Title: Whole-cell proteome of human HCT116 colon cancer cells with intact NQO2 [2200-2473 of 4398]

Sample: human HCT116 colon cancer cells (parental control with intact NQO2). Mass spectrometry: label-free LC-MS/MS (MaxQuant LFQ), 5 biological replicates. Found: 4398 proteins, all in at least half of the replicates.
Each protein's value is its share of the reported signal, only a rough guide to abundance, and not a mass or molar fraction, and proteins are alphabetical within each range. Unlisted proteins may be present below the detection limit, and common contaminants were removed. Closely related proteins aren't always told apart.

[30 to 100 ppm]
AARSD1; AGO2; AHCYL1/AHCYL2; AIFM2; ANAPC7; ARMC1; ARPC5L; ATG3; BUD23; C11orf54; CAMSAP3; CHCHD4; CHTF18; CPSF2; CSNK1D/CSNK1E; CTNNBL1; CUL4A; DCUN1D1; DNAJC11; DPF2; EDC3; EIF2D; ENAH; EXOC4; FAM114A1; FAM162A; FN3KRP.
GOLGA2; GOPC; GPAT3; GTF2B; KEAP1; KIF11; KIF23; LAS1L; LRRC1; MIA3; MPI; MRPL2; MRPL9; NDUFB10; NDUFS7; NOP9; NSA2; PACSIN3; PCYT2; PITPNA; PLOD3; POGZ; POLD1; POLR1D; PRIM1; PTBP3; QRICH1.
RBM34; RIPOR1; RMDN1; RPF1; RYR1; SEPTIN8; SH3GLB2; SLC25A22; SRC; SUSD2; TGOLN2; TNIK; UBE2T; UBE2Z; UBE3C; VAV2; VPS33B; ZNF326; ZNG1A/ZNG1B/ZNG1C/…; ZW10.

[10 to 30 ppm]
ABCC1; ABCC4; ABI1; ACSF3; ARFGAP1; ARHGEF16; ASCC2; ASH2L; ATAD1; ATAD2; ATP5MF; ATP6V1G1; BROX; CARHSP1; CARMIL1; CCDC51; CD2BP2; CD81; CDC42BPB; CDH1; CDK2; CEP170; CFAP20; CHD1; CIAO1; CLPP; COPS8; CPA4; CPSF7; CUTA.
CWC22; DAXX; DCK; DDI2; DDX3Y; DDX51; DHODH; DIMT1; DLGAP5; DNAJC13; DPY30; DYNLRB1; EIF1AD; EIF2B3; EIF2B5; ELP3; ENDOD1; EPB41; EPS15; ERAL1; EXOSC8; FAM169A; FBLL1; FDX1; FHL2; FKBP10; FLAD1; FOXK1; GATAD2A; GMPR2.
GNA13; GNPNAT1; GNS; GTF2E1; GTPBP1; GTPBP10; H1-10; HAGH; HERC4; HK2; HOOK1; HTRA2; IFT25; ITGB6; ITSN1; KATNB1; KIF2A; KPNA1; LAMTOR1; LANCL1; LIG3; LLGL1; LRWD1; LSM14A; LSM8; LYPLA2; MACROD1; MACROH2A2; MAP7; MBNL1.
MBOAT7; MFN1; MRPL19; MRPL22; MRPL28; MRPL47; MRPS25; MRPS26; MRPS34; MRPS7; MXRA7; MYO5A; NAPG; NDC1; NDUFA7; NDUFS4; NFS1; NFU1; NIPBL; NPTN; NSDHL; NSUN5; NTMT1; NUBP1; NUP58; P4HA1; PALD1; PALM2AKAP2; PAWR; PCID2.
PCK2; PDPR; PELO; PHF3; PHPT1; PIR; POLE3; POLR2C; POLR2G; POM121C/POM121; PPFIA1; PPP1R9B; PPP4R3A; PREB; PRKACA; PRRC1; PSMD10; RAB13; RAB3D; RABL6; RANBP9; RBM12B; RBM22; RDH13; RELA; RIN1; RNF114; RNF214; RTKN; RTN3.
S100A10; S100A14; SAAL1; SAR1B; SARG; SCAF11; SCRN2; SDAD1; SEC22B; SETD3; SETD7; SF3B6; SH3GLB1; SH3PXD2B; SLC39A14; SMAD4; SNRPB/SNRPN; SPCS3; SPINT1; SPOUT1; SPRY4; SREK1; STX18; TBC1D4; TBCE; TBK1; THUMPD3; TIMM23/TIMM23B; TJP2; TM9SF3.
TMA16; TMED4; TMEM70; TOMM20; TRIM33; TRIM47; TRIM65; TRIP13; TRMT1L; TRUB1; TUBA4A; UBFD1; UBQLN2; UBQLN4; UQCR10; VAC14; VGF; WASF2; ZMYM4; ZNRD2.